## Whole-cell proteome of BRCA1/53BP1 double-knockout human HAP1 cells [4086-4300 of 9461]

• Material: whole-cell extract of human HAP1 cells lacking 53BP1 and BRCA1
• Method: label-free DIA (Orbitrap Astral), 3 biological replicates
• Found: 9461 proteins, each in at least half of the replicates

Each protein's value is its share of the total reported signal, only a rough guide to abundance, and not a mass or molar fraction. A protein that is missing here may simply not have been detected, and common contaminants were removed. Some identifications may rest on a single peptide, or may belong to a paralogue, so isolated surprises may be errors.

| symbol | name | share (ppm) |
| --- | --- | --- |
| PBX1 | Pre-B-cell leukemia transcription factor 1 | 15 |
| PARP14 | Protein mono-ADP-ribosyltransferase PARP14 | 15 |
| ERBIN | Erbin | 15 |
| MCUR1 | Mitochondrial calcium uniporter regulator 1 | 15 |
| PI4KB | Phosphatidylinositol 4-kinase beta | 15 |
| TMF1 | TATA element modulatory factor | 15 |
| STK4/STK3 | Serine/threonine-protein kinase 4 | 15 |
| CACNA2D2 | Voltage-dependent calcium channel subunit alpha-2/delta-2 | 15 |
| RPF1 | Ribosome production factor 1 | 15 |
| C1orf174 | UPF0688 protein C1orf174 | 15 |
| INTS14 | Integrator complex subunit 14 | 15 |
| GOLM1 | Golgi membrane protein 1 | 15 |
| DMXL1 | DmX-like protein 1 | 15 |
| DCAF1 | DDB1- and CUL4-associated factor 1 | 15 |
| TFAP2C/TFAP2A | Transcription factor AP-2 gamma | 15 |
| GOLGA4 | Golgin subfamily A member 4 | 15 |
| PI4KA | Phosphatidylinositol 4-kinase alpha | 15 |
| MT-ATP6 | ATP synthase F(0) complex subunit a | 15 |
| TSEN15 | tRNA-splicing endonuclease subunit Sen15 | 15 |
| GMPPB | Mannose-1-phosphate guanylyltransferase catalytic subunit beta | 15 |
| TBP | TATA-box-binding protein | 15 |
| ASS1 | Argininosuccinate synthase | 15 |
| LUZP1 | Leucine zipper protein 1 | 15 |
| MSL1 | Male-specific lethal 1 homolog | 15 |
| CACTIN | Splicing factor Cactin | 15 |
| NRM | Nurim | 15 |
| HSD17B7 | 3-keto-steroid reductase/17-beta-hydroxysteroid dehydrogenase 7 | 15 |
| TBK1 | Serine/threonine-protein kinase TBK1 | 15 |
| SRF | Serum response factor | 15 |
| TMLHE | Trimethyllysine dioxygenase, mitochondrial | 15 |
| ZBTB8OS | Protein archease | 15 |
| HIP1R | Huntingtin-interacting protein 1-related protein | 15 |
| TBC1D10A | TBC1 domain family member 10A | 15 |
| TASOR2 | Protein TASOR 2 | 15 |
| TRMT5 | tRNA (guanine(37)-N(1))-methyltransferase | 15 |
| PUM2 | Pumilio homolog 2 | 15 |
| PHKA1 | Phosphorylase b kinase regulatory subunit alpha, skeletal muscle isoform | 15 |
| UNK | RING finger protein unkempt homolog | 15 |
| CNOT4 | CCR4-NOT transcription complex subunit 4 | 15 |
| PHF2 | Lysine-specific demethylase PHF2 | 15 |
| NEMF | Ribosome quality control complex subunit NEMF | 15 |
| KIF15 | Kinesin-like protein KIF15 | 15 |
| AVEN | Cell death regulator Aven | 15 |
| SQLE | Squalene monooxygenase | 15 |
| C6orf89 | Bombesin receptor-activated protein C6orf89 | 15 |
| LLGL1 | Lethal(2) giant larvae protein homolog 1 | 15 |
| FGFR1/FGFR2/FGFR3 | Fibroblast growth factor receptor 1 | 14 |
| MITD1 | MIT domain-containing protein 1 | 14 |
| SUGP1 | SURP and G-patch domain-containing protein 1 | 14 |
| DPYSL4 | Dihydropyrimidinase-related protein 4 | 14 |
| ANKIB1 | Ankyrin repeat and IBR domain-containing protein 1 | 14 |
| GOLGA5 | Golgin subfamily A member 5 | 14 |
| PDK3 | [Pyruvate dehydrogenase (acetyl-transferring)] kinase isozyme 3, mitochondrial | 14 |
| PHKA2 | Phosphorylase b kinase regulatory subunit alpha, liver isoform | 14 |
| IFT25 | Intraflagellar transport protein 25 homolog | 14 |
| CORO2A/CHMP2B | Coronin-2A | 14 |
| SMAP2 | Stromal membrane-associated protein 2 | 14 |
| WDR4 | tRNA (guanine-N(7)-)-methyltransferase non-catalytic subunit WDR4 | 14 |
| IRF3 | Interferon regulatory factor 3 | 14 |
| FAM177A1 | Protein FAM177A1 | 14 |
| RNASET2 | Ribonuclease T2 | 14 |
| EZH2 | Histone-lysine N-methyltransferase EZH2 | 14 |
| TRIOBP | TRIO and F-actin-binding protein | 14 |
| JMJD6 | Bifunctional arginine demethylase and lysyl-hydroxylase JMJD6 | 14 |
| PHAX | Phosphorylated adapter RNA export protein | 14 |
| SMYD5 | Protein-lysine N-trimethyltransferase SMYD5 | 14 |
| STX6 | Syntaxin-6 | 14 |
| CCDC85C | Coiled-coil domain-containing protein 85C | 14 |
| WDR24 | GATOR2 complex protein WDR24 | 14 |
| ARID2 | AT-rich interactive domain-containing protein 2 | 14 |
| PLXNB2 | Plexin-B2 | 14 |
| REEP2 | Receptor expression-enhancing protein 2 | 14 |
| URB2 | Unhealthy ribosome biogenesis protein 2 homolog | 14 |
| KIN | DNA/RNA-binding protein KIN17 | 14 |
| CBL | E3 ubiquitin-protein ligase CBL | 14 |
| UBE2Q1/UBE2Q2 | Ubiquitin-conjugating enzyme E2 Q1 | 14 |
| GTF2A2 | Transcription initiation factor IIA subunit 2 | 14 |
| STX10 | Syntaxin-10 | 14 |
| PJA1 | E3 ubiquitin-protein ligase Praja-1 | 14 |
| MEAF6 | Chromatin modification-related protein MEAF6 | 14 |
| ERMP1 | Endoplasmic reticulum metallopeptidase 1 | 14 |
| NOL8 | Nucleolar protein 8 | 14 |
| ATXN7L3B | Ataxin-7-like protein 3B | 14 |
| PRKAR2B | cAMP-dependent protein kinase type II-beta regulatory subunit | 14 |
| LDB1 | LIM domain-binding protein 1 | 14 |
| POLE2 | DNA polymerase epsilon subunit 2 | 14 |
| GEMIN2 | Gem-associated protein 2 | 14 |
| PTDSS2 | Phosphatidylserine synthase 2 | 14 |
| ACBD5 | Acyl-CoA-binding domain-containing protein 5 | 14 |
| RNF113A | E3 ubiquitin-protein ligase RNF113A | 14 |
| RBPMS2 | RNA-binding protein with multiple splicing 2 | 14 |
| BRSK2 | Serine/threonine-protein kinase BRSK2 | 14 |
| RBM7 | RNA-binding protein 7 | 14 |
| HTRA2 | Serine protease HTRA2, mitochondrial | 14 |
| UBE2E1 | Ubiquitin-conjugating enzyme E2 E1 | 14 |
| ARMC8 | Armadillo repeat-containing protein 8 | 14 |
| GTF2H2/GTF2H2C | General transcription factor IIH subunit 2 | 14 |
| NMNAT1 | Nicotinamide/nicotinic acid mononucleotide adenylyltransferase 1 | 14 |
| NQO2 | Ribosyldihydronicotinamide dehydrogenase [quinone] | 14 |
| ARFGEF3 | Brefeldin A-inhibited guanine nucleotide-exchange protein 3 | 14 |
| MCL1 | Induced myeloid leukemia cell differentiation protein Mcl-1 | 14 |
| TCF7L1/LEF1/TCF7L2/… | Transcription factor 7-like 1 | 14 |
| COL6A1 | Collagen alpha-1(VI) chain | 14 |
| CARNMT1 | Carnosine N-methyltransferase | 14 |
| FHL2 | Four and a half LIM domains protein 2 | 14 |
| MED27 | Mediator of RNA polymerase II transcription subunit 27 | 14 |
| ERAL1 | GTPase Era, mitochondrial | 14 |
| B4GAT1 | Beta-1,4-glucuronyltransferase 1 | 14 |
| CEBPZOS | Protein CEBPZOS | 14 |
| CASP7 | Caspase-7 | 14 |
| CHEK2 | Serine/threonine-protein kinase Chk2 | 14 |
| FASTKD5 | FAST kinase domain-containing protein 5, mitochondrial | 14 |
| DNTTIP1 | Deoxynucleotidyltransferase terminal-interacting protein 1 | 14 |
| WDR70 | WD repeat-containing protein 70 | 14 |
| LRRC57 | Leucine-rich repeat-containing protein 57 | 14 |
| MED1 | Mediator of RNA polymerase II transcription subunit 1 | 14 |
| ARHGEF40 | Rho guanine nucleotide exchange factor 40 | 14 |
| ASPM | Abnormal spindle-like microcephaly-associated protein | 14 |
| BPHL | Serine hydrolase BPHL | 14 |
| LGALS3 | Galectin-3 | 14 |
| RWDD4 | RWD domain-containing protein 4 | 14 |
| MTMR2 | Phosphatidylinositol-3,5-bisphosphate 3-phosphatase MTMR2 | 14 |
| PRKACB | cAMP-dependent protein kinase catalytic subunit beta | 14 |
| RELCH | RAB11-binding protein RELCH | 14 |
| CLSPN | Claspin | 14 |
| ITPR2 | Inositol 1,4,5-trisphosphate-gated calcium channel ITPR2 | 14 |
| DFFB | DNA fragmentation factor subunit beta | 14 |
| GAK | Cyclin-G-associated kinase | 14 |
| KRI1 | Protein KRI1 homolog | 14 |
| TFDP1 | Transcription factor Dp-1 | 14 |
| ZFPL1 | Zinc finger protein-like 1 | 14 |
| WDTC1 | WD and tetratricopeptide repeats protein 1 | 14 |
| GLE1 | mRNA export factor GLE1 | 14 |
| ZNF593 | Zinc finger protein 593 | 14 |
| TENT4B/TENT4A | Terminal nucleotidyltransferase 4B | 14 |
| PPP1R13L | RelA-associated inhibitor | 14 |
| GLI3 | Transcriptional activator GLI3 | 14 |
| GEMIN6 | Gem-associated protein 6 | 14 |
| BMP2K | BMP-2-inducible protein kinase | 14 |
| SLC27A2 | Long-chain fatty acid transport protein 2 | 14 |
| SEC16A | Protein transport protein Sec16A | 14 |
| CWC27 | Spliceosome-associated protein CWC27 homolog | 14 |
| KIRREL1 | Kin of IRRE-like protein 1 | 14 |
| SLC25A30 | Kidney mitochondrial carrier protein 1 | 14 |
| RALGAPA1 | Ral GTPase-activating protein subunit alpha-1 | 14 |
| GRN | Progranulin | 14 |
| DNAJB6 | DnaJ homolog subfamily B member 6 | 14 |
| DDA1 | DET1- and DDB1-associated protein 1 | 14 |
| TIPIN | TIMELESS-interacting protein | 14 |
| ARHGAP5 | Rho GTPase-activating protein 5 | 14 |
| EPHB3 | Ephrin type-B receptor 3 | 14 |
| JUND | Transcription factor JunD | 14 |
| IAH1 | Isoamyl acetate-hydrolyzing esterase 1 homolog | 14 |
| PLD6 | Mitochondrial cardiolipin hydrolase | 14 |
| ZC3H13 | Zinc finger CCCH domain-containing protein 13 | 14 |
| ECSIT | Evolutionarily conserved signaling intermediate in Toll pathway, mitochondrial | 14 |
| MAN2A1 | Alpha-mannosidase 2 | 14 |
| C15orf39 | Uncharacterized protein C15orf39 | 14 |
| FBH1 | F-box DNA helicase 1 | 14 |
| CAPN5 | Calpain-5 | 14 |
| FLAD1 | FAD synthase | 14 |
| RALBP1 | RalA-binding protein 1 | 14 |
| PTPRE/PTPRA | Receptor-type tyrosine-protein phosphatase epsilon | 14 |
| IFT74 | Intraflagellar transport protein 74 homolog | 14 |
| NSMCE1 | Non-structural maintenance of chromosomes element 1 homolog | 14 |
| ZNF462 | Zinc finger protein 462 | 14 |
| PTPRF | Receptor-type tyrosine-protein phosphatase F | 14 |
| SPRYD4 | SPRY domain-containing protein 4 | 14 |
| MED19 | Mediator of RNA polymerase II transcription subunit 19 | 14 |
| NUDT15 | Nucleotide triphosphate diphosphatase NUDT15 | 14 |
| ANLN | Anillin | 14 |
| OIP5 | Protein Mis18-beta | 14 |
| INTS6 | Integrator complex subunit 6 | 14 |
| VAV2 | Guanine nucleotide exchange factor VAV2 | 14 |
| ZNF428 | Zinc finger protein 428 | 14 |
| AAK1 | AP2-associated protein kinase 1 | 14 |
| DNAJB4 | DnaJ homolog subfamily B member 4 | 14 |
| POLG | DNA polymerase subunit gamma-1 | 14 |
| TAOK3 | Serine/threonine-protein kinase TAO3 | 14 |
| WDR26 | WD repeat-containing protein 26 | 14 |
| VCPIP1 | Deubiquitinating protein VCPIP1 | 14 |
| HERC2 | E3 ubiquitin-protein ligase HERC2 | 14 |
| DGLUCY | D-glutamate cyclase, mitochondrial | 13 |
| REPIN1 | DNA-binding protein REPIN1 | 13 |
| SMAD4 | Mothers against decapentaplegic homolog 4 | 13 |
| INF2 | Inverted formin-2 | 13 |
| ITGA6 | Integrin alpha-6 | 13 |
| HTT | Huntingtin | 13 |
| AFG2B | ATPase family gene 2 protein homolog B | 13 |
| TMEM65 | Transmembrane protein 65 | 13 |
| PPT2 | Lysosomal thioesterase PPT2 | 13 |
| SECISBP2 | Selenocysteine insertion sequence-binding protein 2 | 13 |
| SHOC2 | Leucine-rich repeat protein SHOC-2 | 13 |
| EFHD1 | EF-hand domain-containing protein D1 | 13 |
| MYO1E | Unconventional myosin-Ie | 13 |
| YIPF4 | Protein YIPF4 | 13 |
| BRF1 | Transcription factor IIIB 90 kDa subunit | 13 |
| TRMT11 | tRNA (guanine(10)-N(2))-methyltransferase TRMT11 | 13 |
| BCL2L13 | Bcl-2-like protein 13 | 13 |
| STRIP1 | Striatin-interacting protein 1 | 13 |
| ERGIC3 | Endoplasmic reticulum-Golgi intermediate compartment protein 3 | 13 |
| SRC | Proto-oncogene tyrosine-protein kinase Src | 13 |
| SVIP | Small VCP/p97-interacting protein | 13 |
| TOM1 | Target of Myb1 membrane trafficking protein | 13 |
| COQ4 | Ubiquinone biosynthesis protein COQ4 homolog, mitochondrial | 13 |
| LONP2 | Lon protease homolog 2, peroxisomal | 13 |
| RING1 | E3 ubiquitin-protein ligase RING1 | 13 |
| COX6B1 | Cytochrome c oxidase subunit 6B1 | 13 |
| ZYG11B | Protein zyg-11 homolog B | 13 |
| PIP4P1 | Type 1 phosphatidylinositol 4,5-bisphosphate 4-phosphatase | 13 |
| NME3 | Nucleoside diphosphate kinase 3 | 13 |
| TRIP4 | Activating signal cointegrator 1 | 13 |
| WARS2 | Tryptophan--tRNA ligase, mitochondrial | 13 |
| TOR1A | Torsin-1A | 13 |
| EHMT1 | Histone-lysine N-methyltransferase EHMT1 | 13 |